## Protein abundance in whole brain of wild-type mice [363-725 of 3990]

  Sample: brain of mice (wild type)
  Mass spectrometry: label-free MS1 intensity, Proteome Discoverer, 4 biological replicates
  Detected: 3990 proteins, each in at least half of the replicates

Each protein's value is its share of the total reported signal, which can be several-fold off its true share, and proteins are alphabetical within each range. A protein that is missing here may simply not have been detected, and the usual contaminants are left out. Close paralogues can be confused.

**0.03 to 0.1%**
gene_name	accession	description
Acly	Q91V92	ATP-citrate synthase
Acsl6	Q91WC3	Long-chain-fatty-acid--CoA ligase 6
Actr3	Q99JY9	Actin-related protein 3
Ak1	Q9R0Y5	Adenylate kinase isoenzyme 1
Akap5	D3YVF0	A-kinase anchor protein 5
Akr1a1	Q9JII6	Aldo-keto reductase family 1 member A1
Aldh1l1	Q8R0Y6	Cytosolic 10-formyltetrahydrofolate dehydrogenase
Aldh5a1	Q8BWF0	Succinate-semialdehyde dehydrogenase, mitochondrial
Ap1b1	O35643	AP-1 complex subunit beta-1
Atp6v0c	P63082	V-type proton ATPase 16 kDa proteolipid subunit c
Atp6v1g2	Q9WTT4	V-type proton ATPase subunit G 2
Cadm2	Q8BLQ9	Cell adhesion molecule 2
Cap2	Q9CYT6	Adenylyl cyclase-associated protein 2
Cct4	P80315	T-complex protein 1 subunit delta
Cct7	P80313	T-complex protein 1 subunit eta
Coro1a	O89053	Coronin-1A
Cox6a1	P43024	Cytochrome c oxidase subunit 6A1, mitochondrial
Cplx1	P63040	Complexin-1
Crym	O54983	Ketimine reductase mu-crystallin
Csrp1	P97315	Cysteine and glycine-rich protein 1
Ctnnb1	Q02248	Catenin beta-1
Cycs	P62897	Cytochrome c, somatic
Cyfip2	Q5SQX6	Cytoplasmic FMR1-interacting protein 2
Dctn2	Q99KJ8	Dynactin subunit 2
Dlg2	Q91XM9	Disks large homolog 2
Dlst	Q9D2G2	Dihydrolipoyllysine-residue succinyltransferase component of 2-oxoglutarate dehydrogenase complex, mitochondrial
Dstn	Q9R0P5	Destrin
Eef1g	Q9D8N0	Elongation factor 1-gamma
Efhd2	Q9D8Y0	EF-hand domain-containing protein D2
Ehd3	Q9QXY6	EH domain-containing protein 3
Eif3l	Q8QZY1	Eukaryotic translation initiation factor 3 subunit L
Eif4a2	P10630	Eukaryotic initiation factor 4A-II
Eif5a	P63242	Eukaryotic translation initiation factor 5A-1
Fscn1	Q61553	Fascin
Gatd3	Q9D172	Glutamine amidotransferase-like class 1 domain-containing protein 3, mitochondrial
Gde1	Q9JL56	Glycerophosphodiester phosphodiesterase 1
Gnai2	P08752	Guanine nucleotide-binding protein G(i) subunit alpha-2
Gng2	P63213	Guanine nucleotide-binding protein G(I)/G(S)/G(O) subunit gamma-2
Gphn	Q8BUV3	Gephyrin
Gpm6b	P35803	Neuronal membrane glycoprotein M6-b
Gria2	P23819	Glutamate receptor 2
Gstp1	P19157	Glutathione S-transferase P 1
Hadha	Q8BMS1	Trifunctional enzyme subunit alpha, mitochondrial
Hint1	P70349	Adenosine 5'-monophosphoramidase HINT1
Hnrnpa1	P49312	Heterogeneous nuclear ribonucleoprotein A1
Hnrnph1	O35737	Heterogeneous nuclear ribonucleoprotein H
Hnrnpu	Q8VEK3	Heterogeneous nuclear ribonucleoprotein U
Hpca	P84075	Neuron-specific calcium-binding protein hippocalcin
Hpcal1	P62748	Hippocalcin-like protein 1
Hspe1	Q64433	10 kDa heat shock protein, mitochondrial
Kpnb1	P70168	Importin subunit beta-1
Lamb2	Q61292	Laminin subunit beta-2
Lmna	P48678	Prelamin-A/C
Lmnb1	P14733	Lamin-B1
Lonp1	Q8CGK3	Lon protease homolog, mitochondrial
Lsamp	Q8BLK3	Limbic system-associated membrane protein
Map2k1	P31938	Dual specificity mitogen-activated protein kinase kinase 1
Matr3	Q8K310	Matrin-3
Napa	Q9DB05	Alpha-soluble NSF attachment protein
Napg	Q9CWZ7	Gamma-soluble NSF attachment protein
Nckap1	P28660	Nck-associated protein 1
Ncl	P09405	Nucleolin
Ndufa10	Q99LC3	NADH dehydrogenase [ubiquinone] 1 alpha subcomplex subunit 10, mitochondrial
Ndufa13	Q9ERS2	NADH dehydrogenase [ubiquinone] 1 alpha subcomplex subunit 13
Ndufa9	Q9DC69	NADH dehydrogenase [ubiquinone] 1 alpha subcomplex subunit 9, mitochondrial
Ndufs3	Q9DCT2	NADH dehydrogenase [ubiquinone] iron-sulfur protein 3, mitochondrial
Ndufs4	Q9CXZ1	NADH dehydrogenase [ubiquinone] iron-sulfur protein 4, mitochondrial
Ndufs6	P52503	NADH dehydrogenase [ubiquinone] iron-sulfur protein 6, mitochondrial
Necap1	Q9CR95	Adaptin ear-binding coat-associated protein 1
Nmt1	O70310	Glycylpeptide N-tetradecanoyltransferase 1
Otub1	Q7TQI3	Ubiquitin thioesterase OTUB1
P4hb	P09103	Protein disulfide-isomerase
Pafah1b1	P63005	Platelet-activating factor acetylhydrolase IB subunit beta
Park7	Q99LX0	Parkinson disease protein 7 homolog
Pc	Q05920	Pyruvate carboxylase, mitochondrial
Pcbp1	P60335	Poly(rC)-binding protein 1
Pclo	Q9QYX7	Protein piccolo
Pea15	Q62048	Astrocytic phosphoprotein PEA-15
Phb2	O35129	Prohibitin-2
Pitpna	P53810	Phosphatidylinositol transfer protein alpha isoform
Ppp1r7	Q3UM45	Protein phosphatase 1 regulatory subunit 7
Prkar2b	P31324	cAMP-dependent protein kinase type II-beta regulatory subunit
Psma4	Q9R1P0	Proteasome subunit alpha type-4
Psmd2	Q8VDM4	26S proteasome non-ATPase regulatory subunit 2
Ptk2b	Q9QVP9	Protein-tyrosine kinase 2-beta
Ptprz1	B9EKR1	Receptor-type tyrosine-protein phosphatase zeta
Rab11b	P46638	Ras-related protein Rab-11B
Rab2a	P53994	Ras-related protein Rab-2A
Rab3c	P62823	Ras-related protein Rab-3C
Rab7a	P51150	Ras-related protein Rab-7a
Rac1	P63001	Ras-related C3 botulinum toxin substrate 1
Rack1	P68040	Small ribosomal subunit protein RACK1
Ran	P62827	GTP-binding nuclear protein Ran
Rplp0	P14869	Large ribosomal subunit protein uL10
Rps3	P62908	Small ribosomal subunit protein uS3
Scamp1	Q8K021	Secretory carrier-associated membrane protein 1
Septin6	Q9R1T4	Septin-6
Set	Q9EQU5	Protein SET
Sfxn3	Q91V61	Sideroflexin-3
Skp1	Q9WTX5	S-phase kinase-associated protein 1
Slc6a11	P31650	Sodium- and chloride-dependent GABA transporter 3
Srcin1	Q9QWI6	SRC kinase signaling inhibitor 1
Sv2b	Q8BG39	Synaptic vesicle glycoprotein 2B
Tf	Q921I1	Serotransferrin
Tln2	Q71LX4	Talin-2
Tmod2	Q9JKK7	Tropomodulin-2
Tpm1	P58771	Tropomyosin alpha-1 chain
Tubb2b	Q9CWF2	Tubulin beta-2B chain
Tubb6	Q922F4	Tubulin beta-6 chain
Ube2n	P61089	Ubiquitin-conjugating enzyme E2 N
Uqcrb	Q9D855	Cytochrome b-c1 complex subunit 7
Vapb	Q9QY76	Vesicle-associated membrane protein-associated protein B
Vdac3	Q60931	Non-selective voltage-gated ion channel VDAC3

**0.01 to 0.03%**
gene	accession	protein
Abhd16a	Q9Z1Q2	Phosphatidylserine lipase ABHD16A
Abi1	Q8CBW3	Abl interactor 1
Acadl	P51174	Long-chain specific acyl-CoA dehydrogenase, mitochondrial
Acsbg1	Q99PU5	Long-chain-fatty-acid--CoA ligase ACSBG1
Actr1a	P61164	Alpha-centractin
Actr2	P61161	Actin-related protein 2
Add3	Q9QYB5	Gamma-adducin
Aldh1a1	P24549	Aldehyde dehydrogenase 1A1
Aldh6a1	Q9EQ20	Methylmalonate-semialdehyde/malonate-semialdehyde dehydrogenase [acylating], mitochondrial
Aldh7a1	Q9DBF1	Alpha-aminoadipic semialdehyde dehydrogenase
Ank3	G5E8K5	Ankyrin-3
Anp32a	O35381	Acidic leucine-rich nuclear phosphoprotein 32 family member A
Ap3b2	Q9JME5	AP-3 complex subunit beta-2
Ap3d1	O54774	AP-3 complex subunit delta-1
Apoe	P08226	Apolipoprotein E
Arpc1a	Q9R0Q6	Actin-related protein 2/3 complex subunit 1A
Arpc4	P59999	Actin-related protein 2/3 complex subunit 4
Atp2b4	Q6Q477	Plasma membrane calcium-transporting ATPase 4
Atp5mk	Q78IK2	ATP synthase F(0) complex subunit k, mitochondrial
Atp6v1f	Q9D1K2	V-type proton ATPase subunit F
Atp8a1	P70704	Phospholipid-transporting ATPase IA
Baiap2	Q8BKX1	BAR/IMD domain-containing adapter protein 2
Bcas1	Q80YN3	Breast carcinoma-amplified sequence 1 homolog
Bsg	P18572	Basigin
C1qbp	O35658	Complement component 1 Q subcomponent-binding protein, mitochondrial
Cab39	Q06138	Calcium-binding protein 39
Cacna2d1	O08532	Voltage-dependent calcium channel subunit alpha-2/delta-1
Cadm3	Q99N28	Cell adhesion molecule 3
Cadm4	Q8R464	Cell adhesion molecule 4
Camk2d	Q6PHZ2	Calcium/calmodulin-dependent protein kinase type II subunit delta
Camk2g	Q923T9	Calcium/calmodulin-dependent protein kinase type II subunit gamma
Camsap3	Q80VC9	Calmodulin-regulated spectrin-associated protein 3
Caskin1	Q6P9K8	Caskin-1
Cbr1	P48758	Carbonyl reductase [NADPH] 1
Cdc42	P60766	Cell division control protein 42 homolog
Cfl2	P45591	Cofilin-2
Clasp2	Q8BRT1	CLIP-associating protein 2
Clic4	Q9QYB1	Chloride intracellular channel protein 4
Clta	O08585	Clathrin light chain A
Cltb	Q6IRU5	Clathrin light chain B
Cndp2	Q9D1A2	Cytosolic non-specific dipeptidase
Copb1	Q9JIF7	Coatomer subunit beta
Coro2a	Q8C0P5	Coronin-2A
Cotl1	Q9CQI6	Coactosin-like protein
Cox7c	P17665	Cytochrome c oxidase subunit 7C, mitochondrial
Cpne6	Q9Z140	Copine-6
Ctbp1	O88712	C-terminal-binding protein 1
Cttn	Q60598	Src substrate cortactin
Cul5	Q9D5V5	Cullin-5
Cyb5r3	Q9DCN2	NADH-cytochrome b5 reductase 3
Cyrib	Q921M7	CYFIP-related Rac1 interactor B
Dars1	Q922B2	Aspartate--tRNA ligase, cytoplasmic
Dclk1	Q9JLM8	Serine/threonine-protein kinase DCLK1
Ddt	O35215	D-dopachrome decarboxylase
Ddx39b	Q9Z1N5	Spliceosome RNA helicase Ddx39b
Ddx5	Q61656	Probable ATP-dependent RNA helicase DDX5
Diras2	Q5PR73	GTP-binding protein Di-Ras2
Dnaja2	Q9QYJ0	DnaJ homolog subfamily A member 2
Dnajc6	Q80TZ3	Auxilin
Dnm3	Q8BZ98	Dynamin-3
Dock3	Q8CIQ7	Dedicator of cytokinesis protein 3
Dpp6	Q9Z218	A-type potassium channel modulatory protein DPP6
Dync1li1	Q8R1Q8	Cytoplasmic dynein 1 light intermediate chain 1
Dynll1	P63168	Dynein light chain 1, cytoplasmic
Echs1	Q8BH95	Enoyl-CoA hydratase, mitochondrial
Eea1	Q8BL66	Early endosome antigen 1
Eef1b	O70251	Elongation factor 1-beta
Eef1d	P57776	Elongation factor 1-delta
Epb41l2	O70318	Band 4.1-like protein 2
Erc2	Q6PH08	ERC protein 2
Etfa	Q99LC5	Electron transfer flavoprotein subunit alpha, mitochondrial
Etfb	Q9DCW4	Electron transfer flavoprotein subunit beta
Fabp5	Q05816	Fatty acid-binding protein 5
Fth1	P09528	Ferritin heavy chain
Gad1	P48318	Glutamate decarboxylase 1
Gad2	P48320	Glutamate decarboxylase 2
Gdap1l1	Q8VE33	Ganglioside-induced differentiation-associated protein 1-like 1
Glod4	Q9CPV4	Glyoxalase domain-containing protein 4
Gna11	P21278	Guanine nucleotide-binding protein subunit alpha-11
Gna13	P27601	Guanine nucleotide-binding protein subunit alpha-13
Gnai1	B2RSH2	Guanine nucleotide-binding protein G(i) subunit alpha-1
Gng12	Q9DAS9	Guanine nucleotide-binding protein G(I)/G(S)/G(O) subunit gamma-12
Gng3	P63216	Guanine nucleotide-binding protein G(I)/G(S)/G(O) subunit gamma-3
Gpd1	P13707	Glycerol-3-phosphate dehydrogenase [NAD(+)], cytoplasmic
Gpd1l	Q3ULJ0	Glycerol-3-phosphate dehydrogenase 1-like protein
Gpr158	Q8C419	Metabotropic glycine receptor
Gprin1	Q3UNH4	G protein-regulated inducer of neurite outgrowth 1
Gps1	Q99LD4	COP9 signalosome complex subunit 1
Grik3	B1AS29	Glutamate receptor ionotropic, kainate 3
Gripap1	Q8VD04	GRIP1-associated protein 1
Gstm5	P48774	Glutathione S-transferase Mu 5
H1-5	P43276	Histone H1.5
H2az2	Q3THW5	Histone H2A.V
H3-3a	P84244	Histone H3.3
Hadhb	Q99JY0	Trifunctional enzyme subunit beta, mitochondrial
Hdgf	P51859	Hepatoma-derived growth factor
Hdlbp	Q8VDJ3	Vigilin
Hnrnpc	Q9Z204	Heterogeneous nuclear ribonucleoproteins C1/C2
Hnrnpd	Q60668	Heterogeneous nuclear ribonucleoprotein D0
Homer1	Q9Z2Y3	Homer protein homolog 1
Homer3	Q99JP6	Homer protein homolog 3
Hprt1	P00493	Hypoxanthine-guanine phosphoribosyltransferase
Hras	Q61411	GTPase HRas
Hyou1	Q9JKR6	Hypoxia up-regulated protein 1
Iars2	Q8BIJ6	Isoleucine--tRNA ligase, mitochondrial
Idh1	O88844	Isocitrate dehydrogenase [NADP] cytoplasmic
Idh2	P54071	Isocitrate dehydrogenase [NADP], mitochondrial
Impa1	O55023	Inositol monophosphatase 1
Ipo5	Q8BKC5	Importin-5
Iqsec1	Q8R0S2	IQ motif and SEC7 domain-containing protein 1
Ivd	Q9JHI5	Isovaleryl-CoA dehydrogenase, mitochondrial
Kars1	Q99MN1	Lysine--tRNA ligase
Kiaa0513	Q8R0A7	Uncharacterized protein KIAA0513
Kif21a	Q9QXL2	Kinesin-like protein KIF21A
Kif3b	Q61771	Kinesin-like protein KIF3B
Kif5c	P28738	Kinesin heavy chain isoform 5C
Lancl2	Q9JJK2	LanC-like protein 2
Lasp1	Q61792	LIM and SH3 domain protein 1
Lin7a	Q8JZS0	Protein lin-7 homolog A
Lrp1	Q91ZX7	Prolow-density lipoprotein receptor-related protein 1
Lrpprc	Q6PB66	Leucine-rich PPR motif-containing protein, mitochondrial
Macroh2a1	Q9QZQ8	Core histone macro-H2A.1
Madd	Q80U28	MAP kinase-activating death domain protein
Mapre2	Q8R001	Microtubule-associated protein RP/EB family member 2
Mapre3	Q6PER3	Microtubule-associated protein RP/EB family member 3
Mecp2	Q9Z2D6	Methyl-CpG-binding protein 2
Mgst3	Q9CPU4	Glutathione S-transferase 3, mitochondrial
Mpp2	Q9WV34	MAGUK p55 subfamily member 2
Mtpn	P62774	Myotrophin
Myl12b	Q3THE2	Myosin regulatory light chain 12B
Myl6	Q60605	Myosin light polypeptide 6
Myo18a	Q9JMH9	Unconventional myosin-XVIIIa
Nap1l4	Q78ZA7	Nucleosome assembly protein 1-like 4
Nbea	Q9EPN1	Neurobeachin
Ncald	Q91X97	Neurocalcin-delta
Ncam2	O35136	Neural cell adhesion molecule 2
Ndufa4	Q62425	Cytochrome c oxidase subunit NDUFA4
Ndufa5	Q9CPP6	NADH dehydrogenase [ubiquinone] 1 alpha subcomplex subunit 5
Ndufa8	Q9DCJ5	NADH dehydrogenase [ubiquinone] 1 alpha subcomplex subunit 8
Ndufb10	Q9DCS9	NADH dehydrogenase [ubiquinone] 1 beta subcomplex subunit 10
Ndufb4	Q9CQC7	NADH dehydrogenase [ubiquinone] 1 beta subcomplex subunit 4
Ndufb7	Q9CR61	NADH dehydrogenase [ubiquinone] 1 beta subcomplex subunit 7
Negr1	Q80Z24	Neuronal growth regulator 1
Nherf1	P70441	Na(+)/H(+) exchange regulatory cofactor NHE-RF1
Nherf2	Q9JHL1	Na(+)/H(+) exchange regulatory cofactor NHE-RF2
Nme2	Q01768	Nucleoside diphosphate kinase B
Npm1	Q61937	Nucleophosmin
Nrcam	Q810U4	Neuronal cell adhesion molecule
Nsfl1c	Q9CZ44	NSFL1 cofactor p47
Ntm	Q99PJ0	Neurotrimin
Nudc	O35685	Nuclear migration protein nudC
Pabpc1	P29341	Polyadenylate-binding protein 1
Pak1	O88643	Serine/threonine-protein kinase PAK 1
Pak3	Q61036	Serine/threonine-protein kinase PAK 3
Pals2	Q9JLB0	Protein PALS2
Pcmt1	P23506	Protein-L-isoaspartate(D-aspartate) O-methyltransferase
Pcsk1n	Q9QXV0	ProSAAS
Pde2a	Q922S4	cGMP-dependent 3',5'-cyclic phosphodiesterase
Pdhx	Q8BKZ9	Pyruvate dehydrogenase protein X component, mitochondrial
Pfkl	P12382	ATP-dependent 6-phosphofructokinase, liver type
Pfn1	P62962	Profilin-1
Pfn2	Q9JJV2	Profilin-2
Pgd	Q9DCD0	6-phosphogluconate dehydrogenase, decarboxylating
Pgm2l1	Q8CAA7	Glucose 1,6-bisphosphate synthase
Pgrmc1	O55022	Membrane-associated progesterone receptor component 1
Phactr1	Q2M3X8	Phosphatase and actin regulator 1
Phyhip	Q8K0S0	Phytanoyl-CoA hydroxylase-interacting protein
Phyhipl	Q8BGT8	Phytanoyl-CoA hydroxylase-interacting protein-like
Pi4ka	E9Q3L2	Phosphatidylinositol 4-kinase alpha
Plcl2	Q8K394	Inactive phospholipase C-like protein 2
Ppa1	Q9D819	Inorganic pyrophosphatase
Ppfia3	P60469	Liprin-alpha-3
Ppid	Q9CR16	Peptidyl-prolyl cis-trans isomerase D
Ppme1	Q8BVQ5	Protein phosphatase methylesterase 1
Ppp1r1b	Q60829	Protein phosphatase 1 regulatory subunit 1B
Ppp1r9b	Q6R891	Neurabin-2
Ppp2cb	P62715	Serine/threonine-protein phosphatase 2A catalytic subunit beta isoform
Ppp2r2a	Q6P1F6	Serine/threonine-protein phosphatase 2A 55 kDa regulatory subunit B alpha isoform
Ppp3cb	P48453	Serine/threonine-protein phosphatase 2B catalytic subunit beta isoform
Prdx3	P20108	Thioredoxin-dependent peroxide reductase, mitochondrial
Prkaca	P05132	cAMP-dependent protein kinase catalytic subunit alpha
Prkar2a	P12367	cAMP-dependent protein kinase type II-alpha regulatory subunit
Prkce	P16054	Protein kinase C epsilon type
Prrt2	E9PUL5	Proline-rich transmembrane protein 2
Psat1	Q99K85	Phosphoserine aminotransferase
Psd3	Q2PFD7	PH and SEC7 domain-containing protein 3
Psma5	Q9Z2U1	Proteasome subunit alpha type-5
Psma6	Q9QUM9	Proteasome subunit alpha type-6
Psma7	Q9Z2U0	Proteasome subunit alpha type-7
Psmb7	P70195	Proteasome subunit beta type-7
Psmc5	P62196	26S proteasome regulatory subunit 8
Psmd1	Q3TXS7	26S proteasome non-ATPase regulatory subunit 1
Ptges3	Q9R0Q7	Prostaglandin E synthase 3
Pygm	Q9WUB3	Glycogen phosphorylase, muscle form
Rab10	P61027	Ras-related protein Rab-10
Rab14	Q91V41	Ras-related protein Rab-14
Rab5c	P35278	Ras-related protein Rab-5C
Rab6b	P61294	Ras-related protein Rab-6B
Rala	P63321	Ras-related protein Ral-A
Rap1a	P62835	Ras-related protein Rap-1A
Rcn2	Q8BP92	Reticulocalbin-2
Rnpep	Q8VCT3	Aminopeptidase B
Rock2	P70336	Rho-associated protein kinase 2
Rph3a	P47708	Rabphilin-3A
Rpl12	P35979	Large ribosomal subunit protein uL11
Rpl23a	P62751	Large ribosomal subunit protein uL23
Rpl7	P14148	Large ribosomal subunit protein uL30
Rpl7a	P12970	Large ribosomal subunit protein eL8
Rps6	P62754	Small ribosomal subunit protein eS6
Rps8	P62242	Small ribosomal subunit protein eS8
Rpsa	P14206	Small ribosomal subunit protein uS2
Rtcb	Q99LF4	RNA-splicing ligase RtcB homolog
Rufy3	Q9D394	Protein RUFY3
Ruvbl1	P60122	RuvB-like 1
S100b	P50114	Protein S100-B
Sars1	P26638	Serine--tRNA ligase, cytoplasmic
Sdhb	Q9CQA3	Succinate dehydrogenase [ubiquinone] iron-sulfur subunit, mitochondrial
Sfxn5	Q925N0	Sideroflexin-5
Sgip1	Q8VD37	SH3-containing GRB2-like protein 3-interacting protein 1
Sh3gl1	Q62419	Endophilin-A2
Sh3glb2	Q8R3V5	Endophilin-B2
Slc25a11	Q9CR62	Mitochondrial 2-oxoglutarate/malate carrier protein
Slc32a1	O35633	Vesicular inhibitory amino acid transporter
Slc6a1	P31648	Sodium- and chloride-dependent GABA transporter 1
Sptb	P15508	Spectrin beta chain, erythrocytic
Srsf4	Q8VE97	Serine/arginine-rich splicing factor 4
St13	Q99L47	Hsc70-interacting protein
Suclg1	Q9WUM5	Succinate--CoA ligase [ADP/GDP-forming] subunit alpha, mitochondrial
Syncrip	Q7TMK9	Heterogeneous nuclear ribonucleoprotein Q
Syt2	P46097	Synaptotagmin-2
Tagln2	Q9WVA4	Transgelin-2
Tagln3	Q9R1Q8	Transgelin-3
Taldo1	Q93092	Transaldolase
Timm9	Q9WV98	Mitochondrial import inner membrane translocase subunit Tim9
Tom1l2	Q5SRX1	TOM1-like protein 2
Tpp2	Q64514	Tripeptidyl-peptidase 2
Tppp3	Q9CRB6	Tubulin polymerization-promoting protein family member 3
Tpt1	P63028	Translationally-controlled tumor protein
Trim2	Q9ESN6	Tripartite motif-containing protein 2
Txn	P10639	Thioredoxin
Ugp2	Q91ZJ5	UTP--glucose-1-phosphate uridylyltransferase
Uqcr10	Q8R1I1	Cytochrome b-c1 complex subunit 9
Vamp1	Q62442	Vesicle-associated membrane protein 1
Vapa	Q9WV55	Vesicle-associated membrane protein-associated protein A
Vat1l	Q80TB8	Synaptic vesicle membrane protein VAT-1 homolog-like
Vcl	Q64727	Vinculin
Wasf1	Q8R5H6	Actin-binding protein WASF1
Wdr37	Q8CBE3	WD repeat-containing protein 37
Wdr7	Q920I9	WD repeat-containing protein 7
Yars1	Q91WQ3	Tyrosine--tRNA ligase, cytoplasmic